Adgrf5 Adhesion G protein-coupled receptor F5 in Mus musculus

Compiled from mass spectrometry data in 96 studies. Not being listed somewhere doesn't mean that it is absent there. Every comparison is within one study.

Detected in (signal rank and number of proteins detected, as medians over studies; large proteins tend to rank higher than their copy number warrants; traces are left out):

- liver sinusoidal endothelial cells	#260 of 6500 (1 study)
- liver endothelial cells	#560 of 4100 (1 study)
- lung endothelial cells	#320 of 900 (1 study)
- glomerular endothelial cells	#730 of 4000 (1 study)
- cerebral microvessels	#570 of 2300 (1 study)
- blood serum	#380 of 840 (3 studies, 140 to 410)
- blood plasma	#400 of 900 (8 studies, middle half 260 to 500)
- bronchoalveolar lavage fluid	#610 of 1900 (2 studies, 350 to 870)
- skeletal muscle endothelial cells	#440 of 810 (1 study)
- urine	#430 of 640 (1 study)
- kidney glomerulus	#1700 of 8800 (1 study)
- heart endothelial cells	#550 of 820 (1 study)
- cerebrospinal fluid	#930 of 2100 (2 studies, 830 to 1000)
- brain endothelial cells	#1400 of 3700 (6 studies, 590 to 2500)
- bEnd.3 cells	#1700 of 5300 (2 studies, 1400 to 1900)
- type II pneumocytes	#950 of 1600 (1 study)
- brown adipose tissue	#1800 of 5600 (4 studies, 980 to 2800)
- glomerulus	#2100 of 6200 (4 studies, 1400 to 2600)
- lung	#2000 of 5700 (18 studies, middle half 1300 to 2600)
- synovial fluid	#1200 of 2000 (1 study)
- forebrain	#2400 of 7600 (1 study)
- glomeruli	#3300 of 9700 (1 study)
- subcutaneous adipose tissue	#2700 of 6200 (2 studies, 2300 to 3200)
- visceral adipose tissue	#2900 of 6300 (2 studies, 2300 to 3500)
- heart	#2700 of 4800 (5 studies, 2100 to 4800)
- epididymal white adipose tissue	#3000 of 6100 (2 studies, 2800 to 3300)
- liver-recruited macrophages	#2700 of 4600 (1 study)
- gonadal white adipocytes	#3400 of 7600 (1 study)
- lung tumor	#2900 of 5500 (1 study)
- hepatoma cells	#3800 of 8600 (1 study)
- heart left ventricle	#3200 of 5100 (2 studies, 3100 to 3200)
- cardiomyocytes	#3300 of 5500 (1 study)
- diaphragm	#3600 of 6100 (1 study)
- jejunum	#4100 of 7600 (2 studies, 3400 to 4800)
- kidney	#3700 of 6000 (5 studies, 2900 to 5100)
- brain	#4900 of 11000 (1 study)
- liver	#3900 of 6600 (9 studies, middle half 3800 to 5100)
- adipose tissue	#4200 of 6500 (1 study)
- gonadal adipose tissue	#4300 of 6400 (1 study)
- thoracic aorta	#5200 of 7900 (1 study)
- ovary	#5400 of 7900 (1 study)

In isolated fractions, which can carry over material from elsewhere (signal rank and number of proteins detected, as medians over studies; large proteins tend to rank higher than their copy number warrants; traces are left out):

- dermal microvascular endothelial cells, extracellular vesicles	#150 of 3300 (1 study)
- blood serum, glycoprotein enrichment	#120 of 600 (1 study)
- blood serum, depleted of abundant proteins	#240 of 1700 (2 studies, 170 to 320)
- lung, integral membranes	#360 of 2200 (1 study)
- small intestinal epithelial cells, membranes	#750 of 6400 (1 study)
- lung, extracellular vesicles	#580 of 2600 (1 study)
- brain endothelial cells, extracellular vesicles	#950 of 4900 (1 study)
- small intestinal epithelial cells, cytosol	#1500 of 4900 (1 study)
- lung, nuclear extract	#1900 of 7400 (1 study)
- bone marrow, membranes	#2600 of 8900 (1 study)

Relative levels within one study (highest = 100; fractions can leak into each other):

- glomerular endothelial cells 100
- lung 100

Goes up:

- cytoplasmic fraction of bone marrow cells from INR leukemic mice co-cultured with bone marrow endothelial cells; Compound 27 Elovl1 inhibitor (5 days) vs vehicle: 2.7x (n=3)
- membrane fraction of bone marrow cells from INR leukemic mice co-cultured with bone marrow endothelial cells; Compound 27 Elovl1 inhibitor (7 days) vs vehicle: 1.6x (n=3)

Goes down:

- blood plasma of C57BL/6 (Black) mice; 12 days after Trypanosoma brucei brucei infection vs before infection, in control Black mice: 2.5x (n=3)
- lung tissue of mice; bleomycin vs saline, in Vcan heterozygous mice: 2x (n=3)
- lung of adult C57BL/6J mice; bleomycin (21 days) vs PBS, in wild type: 1.4x (n=3)
- primary hepatocytes isolated from liver of adult male C57BL/6NTac mice and 2D-cultured vs liver of adult male C57BL/6NTac mice; 24 h 2D culture of primary hepatocytes vs whole liver: 12x (n=8)

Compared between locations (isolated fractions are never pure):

- Mus musculus; brain capillary fraction vs whole brain lysate: quantified only in brain capillaries (n=4)
- Mus musculus; isolated brain endothelial cells vs full brain tissue: 120x higher (n=4)
- Mus musculus; kidney vs brain: 4.1x higher (n=2)
- Mus musculus; kidney vs brain: 1.6x higher (n=2)
- Mus musculus; liver vs brain: 1.6x higher (n=2)
- Mus musculus; lung vs kidney: quantified only in lung (n=3)
- Mus musculus nuclear extract; lung vs liver, ZT7: 21x higher (n=3)
- Mus musculus nuclear extract; lung vs liver, ZT10: 14x higher (n=3)
- Mus musculus; podocytes vs endothelial cells: quantified only in endothelial (n=5)